# Mus musculus Ncln BOS complex subunit NCLN (entries 1 to 186 of 373)

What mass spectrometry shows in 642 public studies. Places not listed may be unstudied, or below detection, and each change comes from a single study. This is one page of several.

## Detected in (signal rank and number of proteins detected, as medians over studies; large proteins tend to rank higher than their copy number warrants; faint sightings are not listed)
• forebrain excitatory neurons: no. 320 of 4700 (1 study)
• Purkinje cells: no. 360 of 2600 (1 study)
• kidney tubules: no. 560 of 6100 (2 studies, 470 to 640)
• small intestine epithelium: no. 550 of 4200 (2 studies, 380 to 710)
• MIN6 cells: no. 670 of 5600 (2 studies, 390 to 950)
• Neuro-2a cells: no. 780 of 6900 (3 studies, 690 to 1100)
• NSC-34 cells: no. 760 of 6300 (1 study)
• hepatoma cells: no. 910 of 8600 (1 study)
• J774A.1 cells: no. 870 of 5900 (1 study)
• cortical astrocytes: no. 930 of 6500 (1 study)
• ileum: no. 930 of 6100 (1 study)
• bone marrow inflammatory monocytes: no. 990 of 6700 (1 study)
• hepatocytes: no. 980 of 6600 (3 studies, 710 to 1600)
• N9 microglia: no. 960 of 6300 (1 study)
• pulmonary artery smooth muscle cells: no. 580 of 2200 (1 study)
• immortalized bone marrow-derived macrophages: no. 930 of 5700 (2 studies, 860 to 1000)
• pancreatic cancer cells: no. 1000 of 7100 (1 study)
• pancreas: no. 1100 of 7000 (3 studies, 970 to 1200)
• LM3 cells: no. 1000 of 5800 (1 study)
• lymph node fibroblastic reticular cells: no. 710 of 2800 (1 study)
• quadriceps muscle: no. 890 of 4200 (2 studies, 360 to 1400)
• granulosa cells: no. 780 of 3200 (1 study)
• spinal cord stem cell cultures: no. 960 of 4900 (1 study)
• gonadal white adipocytes: no. 1200 of 7600 (1 study)
• muscle stem cells: no. 1100 of 5900 (2 studies, 620 to 1500)
• proximal colon: no. 1100 of 5900 (1 study)
• tenocytes: no. 1100 of 6200 (1 study)
• dorsal root ganglion: no. 1300 of 7900 (3 studies, 1000 to 1900)
• inhibitory forebrain neurons: no. 880 of 3800 (1 study)
• hematopoietic progenitor cells: no. 1200 of 6600 (1 study)
• hippocampal CA pyramidal cell layer: no. 890 of 3800 (1 study)
• RAW264.7 cells: no. 1000 of 5100 (4 studies, 840 to 1100)
• hippocampal neurons: no. 1300 of 7300 (2 studies, 1200 to 1300)
• cultured microglia: no. 1300 of 7000 (1 study)
• MEF cells: no. 1100 of 5100 (1 study)
• kidney glomerulus: no. 1400 of 8800 (1 study)
• blastocyst: no. 1000 of 4400 (3 studies, 1000 to 2400)
• liver-recruited macrophages: no. 1000 of 4600 (1 study)
• MII oocytes: no. 1200 of 5200 (3 studies, 960 to 1900)
• NIH-3T3 cells: no. 1100 of 4900 (7 studies, 300 to 2400)
• small cell lung cancer cells: no. 1200 of 5700 (1 study)
• primary myoblasts: no. 1200 of 5000 (2 studies, 800 to 1500)
• visceral adipose tissue: no. 1500 of 8700 (1 study)
• mixed forebrain culture: no. 950 of 3300 (1 study)
• pericytes: no. 1200 of 5000 (1 study)
• intestinal epithelial cells: no. 1400 of 7300 (1 study)
• calvarial osteoblasts: no. 1200 of 4800 (1 study)
• distal colon: no. 1300 of 6000 (1 study)
• colon epithelial cells: no. 1100 of 4700 (5 studies, 990 to 1900)
• IMG microglial cells: no. 1500 of 7700 (2 studies, 1400 to 1600)
• intestinal crypt (Paneth cell-enriched): no. 530 of 1000 (1 study)
• fibroblasts: no. 1300 of 6400 (2 studies, 1100 to 1600)
• AML cells: no. 1300 of 5600 (1 study)
• tibialis anterior muscle: no. 850 of 2400 (2 studies, 780 to 910)
• colon epithelium (Mus musculus with Citrobacter rodentium): no. 1400 of 6300 (1 study)
• pancreatic islets: no. 1300 of 5700 (6 studies, 900 to 1400)
• immortalized macrophages: no. 1000 of 3400 (2 studies, 880 to 1200)
• BMA3.1A7 cells: no. 1300 of 5500 (1 study)
• Y1 cells: no. 1000 of 3400 (1 study)
• Hoxb8-derived neutrophils: no. 1100 of 3900 (1 study)
• C2C12 cells: no. 1400 of 6100 (2 studies, 1200 to 1600)
• leukemia stem cells: no. 1400 of 6100 (2 studies, 1200 to 1500)
• colon (Mus musculus with Citrobacter rodentium): no. 1200 of 4700 (1 study)
• cecal submucosal edema: no. 840 of 2100 (1 study)
• spinal cord macrophages: no. 1700 of 8400 (1 study)
• blood myeloid cells: no. 1500 of 6000 (1 study)
• gastric epithelial cells: no. 1200 of 4400 (1 study)
• kidney: no. 1400 of 5100 (23 studies, middle half 1200 to 1600)
• podocytes: no. 1400 of 5500 (2 studies, 1100 to 1800)
• embryonic fibroblasts: no. 1400 of 5000 (25 studies, middle half 1100 to 1700)
• Hoxb8 progenitor cells: no. 1300 of 4800 (1 study)
• GT1-7 cells: no. 1200 of 3700 (1 study)
• paw skin: no. 1600 of 6900 (2 studies)
• peritoneal macrophages: no. 1600 of 6800 (1 study)
• cardiac outflow tract: no. 1600 of 6200 (1 study)
• osteoclasts: no. 1200 of 3400 (1 study)
• cardiomyocytes: no. 1500 of 5800 (2 studies, 1200 to 1900)
• forearm bone: no. 1600 of 6400 (1 study)
• calvaria: no. 1400 of 4600 (1 study)
• brain endothelial cells: no. 1300 of 4300 (5 studies, 940 to 1800)
• intestinal crypts: no. 1200 of 3800 (2 studies, 180 to 2300)
• heart left ventricle: no. 1400 of 4600 (4 studies, 1300 to 2700)
• KP-1 cells: no. 1200 of 3600 (1 study)
• Pfa1 cells: no. 1300 of 4100 (1 study)
• late 1-cell embryo: no. 1500 of 5200 (2 studies, 1000 to 1900)
• KPK cells: no. 1200 of 3700 (1 study)
• ovary: no. 1700 of 6900 (2 studies, 1500 to 1900)
• fetal liver HSPCs: no. 1300 of 3800 (1 study)
• glomeruli: no. 2100 of 9700 (1 study)
• primary neurons: no. 2000 of 9200 (1 study)
• tendon: no. 1100 of 3000 (2 studies, 970 to 1300)
• stomach: no. 1800 of 7700 (3 studies, 1700 to 1900)
• NCU10K cells: no. 1300 of 3600 (1 study)
• intestinal organoids: no. 1400 of 4600 (3 studies, 970 to 1400)
• bEnd.3 cells: no. 1500 of 5300 (2 studies, 1300 to 1800)
• liver: no. 1500 of 5000 (80 studies, middle half 1300 to 1700)
• late 2-cell embryo: no. 1500 of 5200 (2 studies, 1200 to 1900)
• lacrimal gland: no. 810 of 1500 (1 study)
• cardiac endothelial cells: no. 990 of 2100 (1 study)
• gastrocnemius muscle: no. 1200 of 3400 (5 studies, 320 to 2100)
• cerebral microvessels: no. 1000 of 2300 (1 study)
• bone marrow-derived dendritic cells (Mus musculus with Murine coronavirus): no. 1100 of 2600 (1 study)
• Ba/F3 cells: no. 1600 of 5300 (2 studies, 1300 to 1800)
• cortical cultures (Mus musculus with Human alphaherpesvirus 1): no. 1400 of 4100 (1 study)
• MH22a cells: no. 1700 of 6300 (1 study)
• B16-F10 cells: no. 1900 of 7400 (1 study)
• spinal cord neural stem cells: no. 1600 of 5400 (1 study)
• microglia: no. 1600 of 5600 (10 studies, middle half 1500 to 2000)
• gonadal adipose tissue: no. 1700 of 6400 (1 study)
• anterior presomitic mesoderm: no. 1900 of 7500 (1 study)
• femur: no. 1700 of 6200 (1 study)
• bone marrow monocytes: no. 1400 of 4100 (1 study)
• cytotoxic T cells: no. 1800 of 6600 (5 studies, 1300 to 2800)
• pelvis: no. 1700 of 6100 (1 study)
• splenic red pulp macrophages: no. 1800 of 6400 (1 study)
• testis: no. 1600 of 5200 (9 studies, middle half 1500 to 1600)
• lineage-negative bone marrow cells: no. 1400 of 4000 (1 study)
• pancreatic epithelial cells: no. 1600 of 5400 (1 study)
• oocytes and preimplantation embryos: no. 1100 of 2600 (1 study)
• right atrium: no. 1600 of 5500 (2 studies, 1200 to 2100)
• small intestine: no. 1700 of 6000 (2 studies, 1500 to 2000)
• skin: no. 1700 of 5400 (2 studies, 1400 to 1900)
• thoracic aorta: no. 2000 of 7900 (1 study)
• liver endothelial cells: no. 1400 of 4100 (1 study)
• left atrium: no. 1600 of 5300 (2 studies, 1200 to 2000)
• triceps brachii muscle: no. 1000 of 2000 (1 study)
• embryo: no. 1700 of 5400 (2 studies, 1200 to 2100)
• lung tumor: no. 1600 of 5000 (2 studies, 1300 to 2000)
• large intestine: no. 1900 of 7300 (1 study)
• spermatocytes: no. 1900 of 7000 (1 study)
• neural retina: no. 1800 of 6200 (2 studies, 1500 to 2000)
• Th2 cells: no. 1900 of 7200 (2 studies, 1900 to 2000)
• cortical neurons: no. 1600 of 5200 (8 studies, middle half 1500 to 1900)
• oocytes: no. 1400 of 3600 (5 studies, 600 to 1800)
• alveolar type 2 cells: no. 1400 of 3700 (1 study)
• muscle satellite cells: no. 1200 of 2700 (1 study)
• round spermatids: no. 1800 of 6100 (2 studies, 1500 to 2100)
• Hepa 1-6 cells: no. 1800 of 6100 (2 studies, 1500 to 2100)
• jejunum: no. 1700 of 5400 (3 studies, 550 to 1900)
• bone marrow: no. 1900 of 6200 (3 studies, 1500 to 2400)
• cortical cultures: no. 1500 of 4200 (1 study)
• somites: no. 2100 of 7500 (1 study)
• glomerular endothelial cells: no. 1500 of 4000 (1 study)
• posterior presomitic mesoderm: no. 2000 of 7400 (1 study)
• cancer-associated fibroblasts: no. 1800 of 5500 (1 study)
• cortical neurons (Mus musculus with West Nile virus): no. 1700 of 4800 (1 study)
• MPC3 cells: no. 1200 of 2500 (1 study)
• Paneth cells (Mus musculus with Salmonella enterica): no. 1600 of 4600 (1 study)
• preosteoclasts: no. 1800 of 5600 (1 study)
• skeletal muscle fibers: no. 1000 of 1800 (1 study)
• cortical thymic epithelial cells: no. 1300 of 2900 (1 study)
• sperm: no. 1600 of 4200 (3 studies, 840 to 2600)
• pancreatic cancer organoids: no. 1700 of 5100 (1 study)
• mesangial cells: no. 1400 of 3500 (1 study)
• CLU177 cells: no. 1600 of 4100 (1 study)
• AML12 cells: no. 1600 of 4100 (3 studies, 1500 to 1600)
• cortico-hippocampal neurons: no. 1500 of 3800 (1 study)
• glomerulus: no. 1600 of 4200 (5 studies, 1000 to 3800)
• epididymal white adipose tissue: no. 1800 of 5500 (4 studies, 1600 to 3100)
• subcutaneous white adipose tissue: no. 1900 of 6100 (3 studies, 1900 to 2100)
• B16 cells: no. 1800 of 5600 (1 study)
• back skin: no. 1500 of 3600 (1 study)
• dentate gyrus granule cell layer: no. 1500 of 3700 (1 study)
• embryonic stem cells: no. 1800 of 5000 (21 studies, middle half 1500 to 2200)
• adipose tissue: no. 2000 of 6500 (1 study)
• embryo head: no. 2100 of 7400 (1 study)
• CD8+ T cells: no. 2000 of 6700 (12 studies, middle half 1600 to 3200)
• bone marrow-derived dendritic cells: no. 1300 of 2900 (2 studies, 1100 to 1600)
• muscle-tendon junction: no. 1500 of 3400 (1 study)
• Paneth cells: no. 1700 of 4600 (1 study)
• reprogrammed hepatocytes: no. 1600 of 3800 (1 study)
• forebrain: no. 2200 of 7600 (1 study)
• cerebellum: no. 1900 of 5700 (8 studies, middle half 1800 to 2200)
• subcutaneous adipose tissue: no. 2000 of 6200 (2 studies, 1500 to 2600)
• liver sinusoidal endothelial cells: no. 2100 of 6500 (1 study)
• LLC cells: no. 1900 of 5500 (1 study)
• bone marrow-derived macrophages: no. 1800 of 5100 (11 studies, middle half 1400 to 2200)
• cortical GFP-negative cells: no. 1600 of 3900 (2 studies, 1400 to 1900)
• thymus: no. 2300 of 7800 (3 studies, 1700 to 2700)
• blood progenitor cells: no. 2400 of 8300 (1 study)
• retina: no. 1500 of 3100 (15 studies, middle half 900 to 2000)
• C2C12 myotubes: no. 1600 of 3700 (4 studies, 1600 to 2100)
• bone marrow neutrophils: no. 1700 of 4100 (2 studies, 1500 to 2000)
• brown adipose tissue: no. 1800 of 4700 (7 studies, 1300 to 2700)
• activated CD4+ T cells: no. 1800 of 4600 (2 studies, 1800 to 1900)
• colon: no. 1900 of 4800 (7 studies, 1300 to 3000)